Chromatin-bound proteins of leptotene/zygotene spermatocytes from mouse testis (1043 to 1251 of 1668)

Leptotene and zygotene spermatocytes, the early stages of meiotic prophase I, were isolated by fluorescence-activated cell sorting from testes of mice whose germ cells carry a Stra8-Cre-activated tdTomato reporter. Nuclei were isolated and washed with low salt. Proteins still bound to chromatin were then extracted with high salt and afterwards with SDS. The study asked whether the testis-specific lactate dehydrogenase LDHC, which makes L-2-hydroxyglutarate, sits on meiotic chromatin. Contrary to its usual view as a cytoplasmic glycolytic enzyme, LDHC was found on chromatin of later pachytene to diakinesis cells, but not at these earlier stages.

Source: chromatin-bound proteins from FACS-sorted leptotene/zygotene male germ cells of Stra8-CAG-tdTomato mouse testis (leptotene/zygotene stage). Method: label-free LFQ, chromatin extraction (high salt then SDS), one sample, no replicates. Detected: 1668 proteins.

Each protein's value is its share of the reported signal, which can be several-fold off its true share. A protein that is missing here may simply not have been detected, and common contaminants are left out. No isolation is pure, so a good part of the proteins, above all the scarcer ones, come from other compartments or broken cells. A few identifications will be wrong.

Lsm4: 27 ppm; Prrc2a: 27 ppm; Ppp1r8: 27 ppm; Ccnk: 27 ppm; Lrpprc: 27 ppm; Dnajc21: 27 ppm; Vapa: 27 ppm; Psmc2: 27 ppm.
Capza1: 27 ppm; Txlna: 27 ppm; Golga3: 27 ppm; Pcid2: 27 ppm; Hspa9: 27 ppm; Ppp2ca/Ppp2cb: 26 ppm; Cenpo: 26 ppm; Skic8: 26 ppm.
Otud4: 26 ppm; Stk25/Stk26/Stk24: 26 ppm; Rad21: 26 ppm; Sf3b6: 26 ppm; Zmat2: 26 ppm; Eefsec: 26 ppm; Dimt1: 26 ppm; Ints4: 26 ppm.
Eif3k: 26 ppm; Paf1: 26 ppm; Psma3: 26 ppm; Ccdc73: 26 ppm; Wdr1: 26 ppm; Ralgapb: 26 ppm; Srfbp1: 26 ppm; Polr1b: 25 ppm.
Ppp1r10: 25 ppm; Cfl2: 25 ppm; 2310022A10Rik: 25 ppm; Ubp1: 25 ppm; Polb: 25 ppm; Ssbp1: 25 ppm; Arhgef7: 25 ppm; Eloc: 25 ppm.
Polr1c: 25 ppm; Ints7: 25 ppm; Dhx38: 25 ppm; Cdk1: 25 ppm; Eef2: 25 ppm; Toe1: 25 ppm; Ccdc86: 24 ppm; Drg1: 24 ppm.
Bri3bp: 24 ppm; Fkbp6: 24 ppm; Ptbp3: 24 ppm; Wdr89: 24 ppm; Calm3/Calm2/Calm1/…: 24 ppm; Anxa2: 24 ppm; Dync2h1: 24 ppm; Cand1: 24 ppm.
Atad5: 24 ppm; Mark2: 24 ppm; Upf3a: 23 ppm; Acd: 23 ppm; Kif20a: 23 ppm; Naa40: 23 ppm; Mllt10: 23 ppm; Larp1: 23 ppm.
Polr2e: 23 ppm; Gabpa: 23 ppm; Cenpq: 23 ppm; Daxx: 23 ppm; Pelo: 23 ppm; Znf318: 23 ppm; Papolg: 22 ppm; Gnao1: 22 ppm.
Smarcc2: 22 ppm; Wdr74: 22 ppm; Septin7: 22 ppm; Rpl21: 22 ppm; Tpx2: 22 ppm; Ep400: 22 ppm; Rybp: 22 ppm; Csnk2a1: 22 ppm.
Gigyf2: 22 ppm; Mecp2: 22 ppm; Ints3: 22 ppm; Rsrc1: 22 ppm; Chaf1a: 22 ppm; Xrcc6: 22 ppm; Nsmce2: 22 ppm; Tdrd1: 22 ppm.
Kif22: 22 ppm; Syf2: 22 ppm; Pias2: 22 ppm; Scaper: 22 ppm; Gpat2: 21 ppm; Cdc27: 21 ppm; Ago2: 21 ppm; Rplp2: 21 ppm.
Polr1a: 21 ppm; Znf593: 21 ppm; Gpatch1: 21 ppm; Eif3l: 21 ppm; Pdia3: 21 ppm; Bod1l: 21 ppm; Atp5if1: 21 ppm; Dnajb11: 21 ppm.
Snap23: 21 ppm; Rsf1: 21 ppm; Snrpf: 21 ppm; Atxn2: 21 ppm; Aaas: 21 ppm; Tdp1: 20 ppm; Leo1: 20 ppm; Acly: 20 ppm.
Eif1ax/Eif1a: 20 ppm; Ddx25: 20 ppm; Ppil4: 20 ppm; Srp14: 20 ppm; Ppil1: 20 ppm; Znf771: 20 ppm; Mnat1: 20 ppm; Supt6h: 20 ppm.
Eif2b2: 20 ppm; Actr6: 20 ppm; Smarce1: 20 ppm; Naca: 20 ppm; Ybx3: 20 ppm; Ncbp2: 20 ppm; Srp9: 20 ppm; Stom: 20 ppm.
Phf14: 20 ppm; Metap1: 20 ppm; Eif5: 20 ppm; Tfam: 20 ppm; Ddx4: 20 ppm; Psmb7: 19 ppm; Cstf2: 19 ppm; Ola1: 19 ppm.
Sugp2: 19 ppm; Pdhx: 19 ppm; Senp1: 19 ppm; Ttc21b: 19 ppm; Psmb5: 19 ppm; Ssx2ip: 19 ppm; Zranb2: 19 ppm; Akap8l: 19 ppm.
Arcn1: 19 ppm; Phrf1: 19 ppm; Capzb: 19 ppm; Actr3: 19 ppm; Psmd2: 19 ppm; Sgo2a: 18 ppm; Crocc: 18 ppm; Aptx: 18 ppm.
Eif3d: 18 ppm; Ube2i: 18 ppm; Stag1: 18 ppm; Caap1: 18 ppm; Pcbp3: 18 ppm; Eif4h: 18 ppm; Thyn1: 18 ppm; Pum1: 18 ppm.
Mmtag2: 18 ppm; Cnbp: 18 ppm; Cnot9: 18 ppm; Shprh: 18 ppm; Tdrd7: 18 ppm; Gtse1: 18 ppm; Tmem209: 18 ppm; Atxn2l: 18 ppm.
Lsm2: 18 ppm; Dido1: 17 ppm; Dhrs4: 17 ppm; Lactb: 17 ppm; Gtf2f1: 17 ppm; Poldip3: 17 ppm; Fnbp4: 17 ppm; Lsm8: 17 ppm.
Pno1: 17 ppm; Ascc3: 17 ppm; Pnpt1: 17 ppm; Pdia5: 17 ppm; Adrm1: 17 ppm; Rab11a/Rab11b: 17 ppm; Ppie: 17 ppm; Acadvl: 17 ppm.
Smarcc1: 17 ppm; Hdgfl2: 17 ppm; Angel2: 17 ppm; Scrib: 17 ppm; Srek1: 17 ppm; Nsrp1: 16 ppm; Ralgapa1: 16 ppm; Dhx35: 16 ppm.
Maz: 16 ppm; Ctbp1: 16 ppm; Arl14ep: 16 ppm; Agk: 16 ppm; Rbm42: 16 ppm; Numb: 16 ppm; Sfswap: 16 ppm; Cttn: 16 ppm.
Trrap: 16 ppm; Meaf6: 16 ppm; Fbxo38: 16 ppm; Znf143: 16 ppm; Sec22b: 16 ppm; Ddx49: 16 ppm; Txnl4a: 16 ppm; Ccdc9: 16 ppm.
Hpf1: 15 ppm.